Ptprd (Receptor-type tyrosine-protein phosphatase delta) in Mus musculus [Q64487]

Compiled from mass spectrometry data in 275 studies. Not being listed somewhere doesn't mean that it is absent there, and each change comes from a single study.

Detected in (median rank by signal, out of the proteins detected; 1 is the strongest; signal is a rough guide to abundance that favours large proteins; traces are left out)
  blood myeloid cells — #120 of 6000 (1 study)
  thalamus — #510 of 8800 (1 study)
  pelvis — #590 of 6100 (1 study)
  forearm bone — #610 of 6400 (1 study)
  corpus callosum — #790 of 5100 (2 studies, 720 to 850)
  dentate gyrus — #760 of 3800 (2 studies, 530 to 990)
  cerebrospinal fluid — #550 of 1800 (5 studies, 420 to 700)
  cerebral cortex — #920 of 4800 (14 studies, middle half 790 to 1100)
  striatum — #1100 of 5400 (8 studies, middle half 860 to 1600)
  prefrontal cortex — #1100 of 5600 (4 studies, 630 to 1400)
  brain — #1100 of 5000 (42 studies, middle half 760 to 1700)
  hypothalamus — #1200 of 6300 (5 studies, 1100 to 2600)
  cortico-hippocampal neurons — #970 of 3800 (1 study)
  hippocampus — #1100 of 4300 (37 studies, middle half 890 to 1400)
  glomeruli — #1600 of 9700 (1 study)
  cortex — #1300 of 5400 (2 studies, 810 to 1700)
  nucleus accumbens — #1300 of 5400 (1 study)
  cultured hippocampal neurons — #1200 of 4400 (1 study)
  mixed forebrain culture — #1000 of 3300 (1 study)
  cortical neurons — #1400 of 4900 (7 studies, 520 to 2800)
  brainstem — #1500 of 5000 (2 studies, 1400 to 1500)
  saliva — #990 of 2200 (1 study)
  embryo head — #1900 of 7400 (1 study)
  blood plasma — #860 of 1400 (3 studies, 680 to 1300)
  primary neurons — #2300 of 9200 (1 study)
  frontal cortex — #1800 of 5400 (2 studies, 1600 to 2000)
  spinal cord — #1400 of 3400 (4 studies, 1300 to 1700)
  midbrain — #1800 of 5100 (1 study)
  urine — #1100 of 2000 (1 study)
  neural retina — #2000 of 6200 (2 studies, 2000 to 2100)
  ventral tegmental area — #1500 of 3200 (1 study)
  hippocampal neurons — #2400 of 7300 (2 studies)
  forebrain — #2500 of 7600 (1 study)
  ovary — #2400 of 6900 (2 studies, 1500 to 3200)
  cerebellum — #2200 of 5700 (8 studies, middle half 1700 to 2700)
  kidney glomerulus — #2700 of 8800 (1 study)
  cerebral microvessels — #1400 of 2300 (1 study)
  podocytes — #1900 of 3500 (1 study)
  olfactory bulb — #1900 of 3600 (3 studies, 1800 to 2400)
  glomerulus — #2800 of 7400 (2 studies, 2200 to 3400)
  liver — #2400 of 5300 (52 studies, middle half 1900 to 3000)
  cortical neurons (Mus musculus with West Nile virus) — #2300 of 4800 (1 study)
  retina — #2300 of 4800 (7 studies, 1400 to 3200)
  nucleus pulposus — #2300 of 4300 (1 study)
  thoracic aorta — #3200 of 7900 (1 study)
  subcutaneous adipose tissue — #3400 of 8700 (1 study)
  hippocampal CA pyramidal cell layer — #2300 of 3800 (1 study)
  brain endothelial cells — #3400 of 7200 (1 study)
  dentate gyrus granule cell layer — #2500 of 3700 (1 study)
  visceral adipose tissue — #3900 of 8700 (1 study)
  embryonic cerebral cortex — #3300 of 6200 (2 studies, 2900 to 3700)
  lung — #3700 of 7000 (7 studies, 2400 to 5800)
  kidney — #3400 of 5900 (14 studies, middle half 1900 to 3900)
  neocortex — #3300 of 5100 (1 study)
  kidney tubules — #3600 of 6100 (2 studies, 3600 to 3700)
  adipose tissue — #3900 of 6500 (1 study)
  brown adipose tissue — #3800 of 6000 (4 studies, 2000 to 3900)
  MutuDC cells — #4000 of 6400 (1 study)
  astrocytes — #3900 of 6200 (1 study)
  hepatocytes — #4400 of 7700 (2 studies, 4000 to 4800)
  gonadal white adipocytes — #4500 of 7600 (1 study)
  cardiac outflow tract — #4100 of 6200 (1 study)
  stomach — #4600 of 7700 (2 studies, 4600 to 4700)
  somites — #4900 of 7800 (1 study)
  colon — #5800 of 9400 (2 studies, 4900 to 6700)
  embryonic fibroblasts — #5800 of 8900 (2 studies, 5400 to 6200)

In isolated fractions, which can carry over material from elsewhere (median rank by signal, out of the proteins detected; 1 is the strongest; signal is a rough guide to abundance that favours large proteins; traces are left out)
  forebrain, integral membranes — #71 of 1900 (1 study)
  brain, membranes — #120 of 3900 (3 studies, 110 to 760)
  cerebral cortex, synaptoneurosomes — #290 of 5500 (2 studies, 140 to 430)
  brain, synaptic vesicles — #340 of 3100 (1 study)
  brain and spinal cord, myelin — #420 of 4400 (1 study)
  cerebral cortex, synaptosomes — #520 of 6400 (2 studies, 470 to 560)
  brain, synaptoneurosomes — #430 of 4300 (1 study)
  brain, mitochondria — #410 of 3100 (1 study)
  striatum, synaptic membranes — #380 of 2400 (1 study)
  brain, myelin — #290 of 1300 (2 studies, 240 to 340)
  hippocampus, synaptosomes — #620 of 5000 (3 studies, 430 to 700)
  striatum synaptosomes, synaptosomes — #480 of 2500 (1 study)
  synaptosomes — #490 of 2300 (2 studies, 440 to 540)
  B16-F1R2 cells, extracellular vesicles — #400 of 1500 (1 study)
  spinal cord, insoluble fraction — #630 of 3800 (1 study)
  B16-F1 cells, extracellular vesicles — #390 of 1500 (1 study)
  hippocampus, FACS-sorted mossy fiber synaptosomes — #560 of 2400 (1 study)
  brain, extracellular vesicles — #660 of 2900 (2 studies, 260 to 1100)
  striatum, synaptosomes — #1100 of 7800 (1 study)
  cerebral cortex, cytosol — #1200 of 8200 (1 study)
  hippocampus, synaptic membranes — #750 of 2900 (1 study)
  prefrontal cortex, synaptic membranes — #820 of 3100 (1 study)
  cortical neuron neurites, neurites — #1000 of 4500 (1 study)
  hippocampus, cytosol — #1400 of 7800 (1 study)
  retina, membranes — #1000 of 4200 (1 study)
  inferior colliculus, synaptosome-enriched P2 fraction — #1100 of 4700 (1 study)

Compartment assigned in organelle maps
  plasma membrane — cortical neurons

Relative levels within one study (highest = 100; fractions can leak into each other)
  brain 100, liver 52, kidney 43
  cerebral cortex 100, hippocampus 86, cerebellum 44
  brain 100, liver 52, kidney 47
  brain 100, liver 23, kidney 22, lung 20, down to spleen 9

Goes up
  trametinib plus nintedanib (7 days) vs untreated, in secreted proteins in concentrated culture supernatant of mouse 9091 pancreatic cancer cells: quantified only in 9091 day 7 (n=3)
  4 weeks vs 1 week of age, in kidney of C57BL/6J mice: 1.5x (n=10)
  NPLC0393 vs no NPLC0393, both with CCl4, in liver of male C57BL/6 mice: 1.5x (n=3)
  4 weeks vs 1 week of age, in liver of C57BL/6J mice: 1.7x (n=10)
  E15.5 vs E14, in neocortex lysate of CD-1 mice: 1.8x (n=3)
  E17 vs E15.5, in polysome fraction from neocortex of CD-1 mice: 1.7x (n=3)
  8 weeks vs 4 weeks of age, in spleen of C57BL/6J mice: 3.6x (n=10)

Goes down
  cold (5 °C) vs thermoneutral (30 °C), 3 weeks, in small-protein-enriched blood plasma of male C57BL/6J mice: 4.7x (n=8)
  C. rodentium-attached vs non-attached cells, wild-type infection at 6 dpi, in EpCAM+ colonic epithelial cells sorted from distal colon of C57BL/6 mice: 2.1x (n=3)
  C. rodentium-attached vs non-attached cells, CRM12 infection at 6 dpi, in EpCAM+ colonic epithelial cells sorted from distal colon of C57BL/6 mice: 1.7x (n=3)
  medium from Atg7 knockout adipocytes vs medium from wild type adipocytes, both on high-fat diet, in medium conditioned for 24 h by gonadal white adipose tissue adipocytes from high-fat-diet-fed mice: 3.2x (n=4)
  sepsis-associated acute kidney injury vs sepsis without kidney injury, both 24 h after LPS, in kidney of adult male C57BL/6 mice: 1.9x (n=6)
  ischemia-reperfusion injury vs sham, both on control diet, in kidney of male mice: 2.4x (n=3)
  anti-THSD7A IgG vs control IgG, in wild-type mice, in isolated glomeruli of mice: 1.9x (n=7)
  DEN-induced tumor vs saline-treated liver, in mitochondria isolated from liver of adult C3H/HeJ mice: 7.8x (n=8)
  DEN-induced tumor vs nontumor tissue of DEN-treated mice, in mitochondria isolated from liver of adult C3H/HeJ mice: 4x (n=9)
  hepatocyte-specific HyD-LIR-Venus expression (Alb-Cre) vs HyD-LIR flox/flox control without Cre, in livers of 5-week-old HyD-LIR flox/flox mice: 3.3x
  CCl4 vs olive oil control, in liver of male C57BL/6 mice: 1.4x (n=3)
  high-fat diet alternating with ketogenic diet vs high-fat diet alone, in liver of adult male C57BL/6J mice: 1.7x (n=2)
  hepatocyte Tsc1 knockout with RagA GTP vs wild type, in livers of adult female mice after 24 h fasting: 1.5x (n=4)
  liver-specific Lonp1 knockout vs wild type, in liver of mice: 3x (n=3)
  hepatocyte-specific Atg7 knockout vs control, in cytoplasmic fraction of livers from 3-month-old C57BL/6 mice: 3.2x
  partial hepatectomy vs control, in liver of mice: 1.7x (n=7)
  4F mini-oocytes (day 21) vs in vivo fully grown oocytes, in oocyte-like cells (mini-oocytes) induced in culture from mouse embryonic stem cells vs fully grown oocytes collected from ovaries of mice: quantified only in In vivo oocytes (n=3)
  24 h 2D culture of primary hepatocytes vs whole liver, in primary hepatocytes isolated from liver of adult male C57BL/6NTac mice and 2D-cultured vs liver of adult male C57BL/6NTac mice: quantified only in Liver (n=8)

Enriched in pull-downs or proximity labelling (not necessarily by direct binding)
  astrocyte TurboID endfoot pull-down vs tdTomato control pull-down, both PBS-injected, in streptavidin pull-downs of biotinylated proteins from isolated cortical blood vessels of adult mice with astrocyte-specific AAV expression: quantified only in TurboID PBS (n=3)
  astrocyte TurboID endfoot pull-down vs tdTomato control pull-down, both LPS-injected, in streptavidin pull-downs of biotinylated proteins from isolated cortical blood vessels of adult mice with astrocyte-specific AAV expression: quantified only in TurboID LPS (n=3)
  photosensitizer compound 2 vs control compound, in cerebellum homogenates of 5-week-old mice: 25x (n=3)
  light irradiation (100 mA) vs no light, in biotin-labeled proteins enriched from mouse cerebellum after in vivo photo-proximity labeling with GRID2 nanobody Nb381-DBF and labeling reagent 1: 2.5x (n=2)
  light irradiation (100 mA) vs no light, in biotin-labeled proteins enriched from mouse cerebellum after in vivo photo-proximity labeling with GRID2 nanobody Nb381-DBF and labeling reagent 2: 6.6x (n=2)
  light irradiation (50 mA) vs 0 mA, in biotin-labeled proteins enriched from mouse cerebellum after in vivo photo-proximity labeling with GRID2 nanobody Nb381-DBF and labeling reagent 2: 5.3x (n=2)
  light irradiation (100 mA) vs no light, in biotin-labeled proteins enriched from mouse cerebellum after in vivo photo-proximity labeling with GRID2 nanobody Nb381-DBF and labeling reagent 3 (Hyd-PEG4-dBt): 6.2x (n=2); this study has 2 more such comparisons
  LysoTag lysosome IP vs mock IP, wild-type VPS35, in anti-HA pull-downs from immortalized mouse embryonic fibroblasts: quantified only in WT lysosome IP (n=6)
  LysoTag lysosome IP vs mock IP, in anti-HA pull-downs from homozygous VPS35 D620N knock-in mouse embryonic fibroblasts: 5x (n=6)
  anti-α1 IP vs anti-Gria2/3 control IP, in immunoprecipitates from mouse hippocampus extract: 2.3x (n=4)

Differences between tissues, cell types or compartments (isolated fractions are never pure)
  brain capillary fraction vs whole brain lysate, in Mus musculus: 3.1x lower (n=4)
  isolated brain endothelial cells vs full brain tissue, in Mus musculus: 540x lower (n=4)
  cerebellum vs hippocampus, males, in Mus musculus synaptic membranes: 4.2x lower (n=4)
  cerebellum vs frontal cortex, in Mus musculus: 1.9x lower (n=8)
  kidney vs brain, in Mus musculus: 2.4x lower (n=2)
  kidney vs brain, in Mus musculus: 2.2x lower (n=2)
  kidney vs liver, ZT10, in Mus musculus nuclear extract: 1.6x lower (n=3)
  liver vs brain, in Mus musculus: 1.9x lower (n=2)
  lung vs liver, ZT7, in Mus musculus nuclear extract: 1.8x lower (n=3)
  lung vs liver, ZT10, in Mus musculus nuclear extract: 2x lower (n=3)
  podocytes vs endothelial cells, in Mus musculus: quantified only in podocyte (n=5)